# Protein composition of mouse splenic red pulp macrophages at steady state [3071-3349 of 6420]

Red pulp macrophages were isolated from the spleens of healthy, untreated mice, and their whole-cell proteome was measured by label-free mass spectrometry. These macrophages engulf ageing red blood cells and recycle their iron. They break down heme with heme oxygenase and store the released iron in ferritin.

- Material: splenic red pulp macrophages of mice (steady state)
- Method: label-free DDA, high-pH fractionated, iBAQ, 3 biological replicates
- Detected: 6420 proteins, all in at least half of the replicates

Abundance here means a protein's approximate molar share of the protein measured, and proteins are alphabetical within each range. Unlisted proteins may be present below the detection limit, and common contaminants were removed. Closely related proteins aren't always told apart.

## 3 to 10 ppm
- Abhd10, Palmitoyl-protein thioesterase ABHD10, mitochondrial
- Acbd3, Golgi resident protein GCP60
- Acox1, Peroxisomal acyl-coenzyme A oxidase 1
- Acss2, Acetyl-coenzyme A synthetase, cytoplasmic
- Actr1b, Beta-centractin
- Adhfe1, Hydroxyacid-oxoacid transhydrogenase, mitochondrial
- Adissp, Adipose-secreted signaling protein
- Aebp1, Adipocyte enhancer-binding protein 1
- Ahctf1, Protein ELYS
- Ankrd13a, Ankyrin repeat domain-containing protein 13A
- Apobec1, C->U-editing enzyme APOBEC-1
- Arfgap1, ADP-ribosylation factor GTPase-activating protein 1
- Arhgap18, Rho GTPase-activating protein 18
- Arhgap27, Rho GTPase-activating protein 27
- Ascc1, Activating signal cointegrator 1 complex subunit 1
- Atp2c1, Calcium-transporting ATPase type 2C member 1
- B4galnt1, Beta-1,4 N-acetylgalactosaminyltransferase 1
- Babam1, BRISC and BRCA1-A complex member 1
- Bag6, Large proline-rich protein BAG6
- Bcl10, B-cell lymphoma/leukemia 10
- Bloc1s3, Biogenesis of lysosome-related organelles complex 1 subunit 3
- Borcs8, BLOC-1-related complex subunit 8
- Btaf1, B-TFIID TATA-box binding protein associated factor 1
- Card19, Caspase recruitment domain-containing protein 19
- Carm1, Histone-arginine methyltransferase CARM1
- Cast, Calpastatin
- Ccdc124, Coiled-coil domain-containing protein 124
- Ccdc86, Coiled-coil domain-containing protein 86
- Ccdc88b, Coiled-coil domain-containing protein 88B
- Cd300lf, CMRF35-like molecule 1
- Cd37, Leukocyte antigen CD37
- Cdc42bpb, Serine/threonine-protein kinase MRCK beta
- Cdk11b, Cyclin-dependent kinase 11B
- Cdk2, Cyclin-dependent kinase 2
- Cfap20, Cilia- and flagella-associated protein 20
- Cfdp1, Craniofacial development protein 1
- Cfl2, Cofilin-2
- Ciao2a, Cytosolic iron-sulfur assembly component 2A
- Clec2d, C-type lectin domain family 2 member D
- Cmc4, Cx9C motif-containing protein 4
- Cmtr1, Cap-specific mRNA (nucleoside-2'-O-)-methyltransferase 1
- Cops3, COP9 signalosome complex subunit 3
- Coq3, Ubiquinone biosynthesis O-methyltransferase, mitochondrial
- Cpsf4, Cleavage and polyadenylation specificity factor subunit 4
- Csnk2a2, Casein kinase II subunit alpha'
- Ctdsp1, Carboxy-terminal domain RNA polymerase II polypeptide A small phosphatase 1
- Cul4b, Cullin-4B
- Cutc, Copper homeostasis protein cutC homolog
- Cyp4f16, Cytochrome P450 CYP4F16
- Dapk3, Death-associated protein kinase 3
- Dars2, Aspartate--tRNA ligase, mitochondrial
- Dcaf8, DDB1- and CUL4-associated factor 8
- Dis3, Exosome complex exonuclease RRP44
- Dnajb12, DnaJ homolog subfamily B member 12
- Dr1, Protein Dr1
- Dsp, Desmoplakin
- Dusp23, Dual specificity protein phosphatase 23
- Edc3, Enhancer of mRNA-decapping protein 3
- Edc4, Enhancer of mRNA-decapping protein 4
- Eif2ak2, Interferon-induced, double-stranded RNA-activated protein kinase
- Eif4e3, Eukaryotic translation initiation factor 4E type 3
- Emc10, ER membrane protein complex subunit 10
- Emc7, Endoplasmic reticulum membrane protein complex subunit 7
- Endod1, Endonuclease domain-containing 1 protein
- Eri3, ERI1 exoribonuclease 3
- Exoc5, Exocyst complex component 5
- Exog, Nuclease EXOG, mitochondrial
- Exosc3, Exosome complex component RRP40
- Fads1, Acyl-CoA (8-3)-desaturase
- Faim, Fas apoptotic inhibitory molecule 1
- Fam32a, Protein FAM32A
- Far1, Fatty acyl-CoA reductase 1
- Fgd3, FYVE, RhoGEF and PH domain-containing protein 3
- Filip1l, Filamin A-interacting protein 1-like
- Fkbp11, Peptidyl-prolyl cis-trans isomerase FKBP11
- Fmr1, Fragile X messenger ribonucleoprotein 1
- Fut11, GDP-fucose protein O-fucosyltransferase 4
- Fxyd5, FXYD domain-containing ion transport regulator 5
- Gadd45gip1, Large ribosomal subunit protein mL64
- Galnt1, Polypeptide N-acetylgalactosaminyltransferase 1
- Galnt12, Polypeptide N-acetylgalactosaminyltransferase 12
- Galnt2, Polypeptide N-acetylgalactosaminyltransferase 2
- Gbp11, Guanylate binding protein 11
- Gclc, Glutamate--cysteine ligase catalytic subunit
- Gfra2, GDNF family receptor alpha-2
- Gm20441, glutathione transferase
- Gng11/Gngt1, Guanine nucleotide-binding protein G(I)/G(S)/G(O) subunit gamma-11
- Golga2, Golgin subfamily A member 2
- Grk6, G protein-coupled receptor kinase 6
- Gsk3a, Glycogen synthase kinase-3 alpha
- Gtf2f2, General transcription factor IIF subunit 2
- Hdhd2, Haloacid dehalogenase-like hydrolase domain-containing protein 2
- Hdhd5, Haloacid dehalogenase-like hydrolase domain-containing 5
- Heatr1, HEAT repeat-containing protein 1
- Hmg20a, High mobility group protein 20A
- Hpf1, Histone PARylation factor 1
- Hpse, Heparanase
- Hsbp1, Heat shock factor-binding protein 1
- Ifi203, Interferon activated gene 203
- Ifit3, Interferon-induced protein with tetratricopeptide repeats 3
- Igfbp6, Insulin-like growth factor-binding protein 6
- Ighv4-1, Immunoglobulin heavy variable 4-1
- Igkv6-32, Immunoglobulin kappa variable 6-32
- Il18, Interleukin-18
- Il1rap, Interleukin-1 receptor accessory protein
- Imp3, U3 small nucleolar ribonucleoprotein protein IMP3
- Inpp5k, Inositol polyphosphate 5-phosphatase K
- Irf3, Interferon regulatory factor 3
- Isca1, Iron-sulfur cluster assembly 1 homolog, mitochondrial
- Itch, E3 ubiquitin-protein ligase Itchy
- Itga4, Integrin alpha-4
- Itgax, Integrin alpha-X
- Itsn1, Intersectin-1
- Kcnj16, Inward rectifier potassium channel 16
- Klra2, Killer cell lectin-like receptor 2
- Kpna1, Importin subunit alpha-5
- Kynu, Kynureninase
- Lancl2, LanC-like protein 2
- Las1l, Ribosomal biogenesis protein LAS1L
- Lbh, Protein LBH
- Lcmt1, Leucine carboxyl methyltransferase 1
- Lgalsl, Galectin-related protein
- Lrch1, Leucine-rich repeat and calponin homology domain-containing protein 1
- Lrrc40, Leucine-rich repeat-containing protein 40
- Ly96, Lymphocyte antigen 96
- Lztfl1, Leucine zipper transcription factor-like protein 1
- Mad2l1, Mitotic spindle assembly checkpoint protein MAD2A
- Mak16, Protein MAK16 homolog
- Map2k3, Dual specificity mitogen-activated protein kinase kinase 3
- Map2k4, Dual specificity mitogen-activated protein kinase kinase 4
- Matn2, Matrilin-2
- Mcm5, DNA replication licensing factor MCM5
- Mfsd5, Molybdate-anion transporter
- Mfsd8, Major facilitator superfamily domain-containing protein 8
- Mia3, Transport and Golgi organization protein 1 homolog
- Micall2, MICAL-like protein 2
- Mocs2, Molybdopterin synthase sulfur carrier subunit
- Mre11, Double-strand break repair protein MRE11
- Mrpl13, Large ribosomal subunit protein uL13m
- Mrpl20, Large ribosomal subunit protein bL20m
- Mrpl4, Large ribosomal subunit protein uL4m
- Mrps26, Small ribosomal subunit protein mS26
- Mrps27, Small ribosomal subunit protein mS27
- Mta1, Metastasis-associated protein MTA1
- Mtm1, Myotubularin
- Mtnd4, NADH-ubiquinone oxidoreductase chain 4
- Mtpap, Poly(A) RNA polymerase, mitochondrial
- Myd88, Myeloid differentiation primary response protein MyD88
- Myh14, Myosin-14
- Naa10, N-alpha-acetyltransferase 10
- Nat10, RNA cytidine acetyltransferase
- Nat2, Arylamine N-acetyltransferase 2
- Ncoa4, Nuclear receptor coactivator 4
- Ndufaf1, Complex I intermediate-associated protein 30, mitochondrial
- Ndufaf2, NADH dehydrogenase [ubiquinone] 1 alpha subcomplex assembly factor 2
- Ndufaf7, Protein arginine methyltransferase NDUFAF7, mitochondrial
- Nemp1, Nuclear envelope integral membrane protein 1
- Niban2, Protein Niban 2
- Nr1h3, Oxysterols receptor LXR-alpha
- Nsa2, Ribosome biogenesis protein NSA2 homolog
- Nt5c3b, 7-methylguanosine phosphate-specific 5'-nucleotidase
- Nup214, Nuclear pore complex protein Nup214
- Osbpl1a, Oxysterol-binding protein-related protein 1
- Osbpl9, Oxysterol-binding protein-related protein 9
- P01645, Ig kappa chain V-V region HP 93G7
- Pabpc4, Polyadenylate-binding protein
- Pacc1, Proton-activated chloride channel
- Paip1, Polyadenylate-binding protein-interacting protein 1
- Palld, Palladin
- Pam16, Mitochondrial import inner membrane translocase subunit TIM16
- Pcid2, PCI domain-containing protein 2
- Pcyox1l, Prenylcysteine oxidase 1-like
- Pdia5, Protein disulfide-isomerase A5
- Pdpr, Pyruvate dehydrogenase phosphatase regulatory subunit, mitochondrial
- Pdxdc1, Pyridoxal-dependent decarboxylase domain-containing protein 1
- Pet100, Protein PET100 homolog, mitochondrial
- Pfdn5, Prefoldin subunit 5
- Pggt1b, Geranylgeranyl transferase type-1 subunit beta
- Pigk, GPI-anchor transamidase
- Pigx, GPI alpha-1,4-mannosyltransferase I, stabilizing subunit
- Pip4k2c, Phosphatidylinositol 5-phosphate 4-kinase type-2 gamma
- Pitpnc1, Cytoplasmic phosphatidylinositol transfer protein 1
- Plod3, Multifunctional procollagen lysine hydroxylase and glycosyltransferase LH3
- Pls3, Plastin-3
- Poldip3, Polymerase delta-interacting protein 3
- Polr2i, DNA-directed RNA polymerase II subunit RPB9
- Ppil4, Peptidyl-prolyl cis-trans isomerase-like 4
- Ppp2r5e, Serine/threonine-protein phosphatase 2A 56 kDa regulatory subunit epsilon isoform
- Prp4k, Serine/threonine-protein kinase PRP4 homolog
- Prpsap1, Phosphoribosyl pyrophosphate synthase-associated protein 1
- Prtn3, Myeloblastin
- Ptk2, Focal adhesion kinase 1
- Pum3, Pumilio homolog 3
- Rab20, Ras-related protein Rab-20
- Rab3d, Ras-related protein Rab-3D
- Rabggtb, Geranylgeranyl transferase type-2 subunit beta
- Rabif, Guanine nucleotide exchange factor MSS4
- Rad50, DNA repair protein RAD50
- Raver1, Ribonucleoprotein PTB-binding 1
- Rbm12, RNA-binding protein 12
- Rbmx2, RNA-binding motif protein, X-linked 2
- Rbpj, Recombining binding protein suppressor of hairless
- Rcl1, RNA 3'-terminal phosphate cyclase-like protein
- Rcn2, Reticulocalbin-2
- Reep3, Receptor expression-enhancing protein 3
- Reps1, RalBP1-associated Eps domain-containing protein 1
- Rfc2, Replication factor C subunit 2
- Rfk, Riboflavin kinase
- Rnf126, E3 ubiquitin-protein ligase RNF126
- Rnf2, E3 ubiquitin-protein ligase RING2
- Rnf214, RING finger protein 214
- Rps6ka4, Ribosomal protein S6 kinase alpha-4
- Rps6kb1, Ribosomal protein S6 kinase beta-1
- Rsrc1, Serine/Arginine-related protein 53
- RtcA, RNA 3'-terminal phosphate cyclase
- Rxra, Retinoic acid receptor RXR-alpha
- Scarb1, Scavenger receptor class B member 1
- Serpina1e, Alpha-1-antitrypsin 1-5
- Serpina3n, Serine (or cysteine) peptidase inhibitor, clade A, member 3N
- Sil1, Nucleotide exchange factor SIL1
- Sla, Src-like-adapter
- Slfn5, Schlafen family member 5
- Slmap, Sarcolemmal membrane-associated protein
- Snx11, Sorting nexin-11
- Snx8, Sorting nexin-8
- Soat1, Sterol O-acyltransferase 1
- Sphk2, Sphingosine kinase 2
- Sppl2a, Signal peptide peptidase-like 2A
- Sptlc1, Serine palmitoyltransferase 1
- Src, Proto-oncogene tyrosine-protein kinase Src
- Srp14, Signal recognition particle 14 kDa protein
- Stk11ip, Serine/threonine-protein kinase 11-interacting protein
- Strn4, Striatin-4
- Supt4h1b/Supt4h1a, Transcription elongation factor SPT4-B
- Svil, Supervillin
- Synj1, Synaptojanin-1
- Tars2, Threonine--tRNA ligase, mitochondrial
- Tbc1d22a, TBC1 domain family member 22A
- Tbk1, Serine/threonine-protein kinase TBK1
- Thtpa, Thiamine-triphosphatase
- Thyn1, Thymocyte nuclear protein 1
- Timm10b, Mitochondrial import inner membrane translocase subunit Tim10 B
- Timm22, Mitochondrial import inner membrane translocase subunit Tim22
- Tm7sf3, Transmembrane 7 superfamily member 3
- Tm9sf1, Transmembrane 9 superfamily member 1
- Tmem87a, Transmembrane protein 87A
- Toe1, Target of EGR1 protein 1
- Tprg1l, Tumor protein p63-regulated gene 1-like protein
- Tram1, Translocating chain-associated membrane protein 1
- Trappc13, Trafficking protein particle complex subunit 13
- Tspan14, Tetraspanin-14
- Tyk2, Non-receptor tyrosine-protein kinase TYK2
- Uba6, Ubiquitin-like modifier-activating enzyme 6
- Uba7, Ubiquitin-like modifier-activating enzyme 7
- Ubap2l, Ubiquitin-associated protein 2-like
- Ube2j1, Ubiquitin-conjugating enzyme E2 J1
- Ube3a, Ubiquitin-protein ligase E3A
- Ubl3, Ubiquitin-like protein 3
- Ubl4a, Ubiquitin-like protein 4A
- Ufd1, Ubiquitin recognition factor in ER-associated degradation protein 1
- Usf1, Upstream stimulatory factor 1
- Usp4, Ubiquitin carboxyl-terminal hydrolase 4
- Utp15, U3 small nucleolar RNA-associated protein 15 homolog
- Vps26c, Vacuolar protein sorting-associated protein 26C
- Vps51, Vacuolar protein sorting-associated protein 51 homolog
- Vps53, Vacuolar protein sorting-associated protein 53 homolog
- Vwf, von Willebrand factor
- Washc2, WASH complex subunit 2
- Wbp11, WW domain-binding protein 11
- Wdr77, Methylosome protein WDR77
- Wls, Protein wntless homolog
- Wnk1, Serine/threonine-protein kinase WNK1
- Xab2, Pre-mRNA-splicing factor SYF1
- Ypel5, Protein yippee-like 5
- Zbtb17, Zinc finger and BTB domain-containing protein 17
- Zcchc17, Zinc finger CCHC domain-containing protein 17
- Zfpl1, Zinc finger protein-like 1
- Zmat2, Zinc finger matrin-type protein 2
- Zranb2, Zinc finger Ran-binding domain-containing protein 2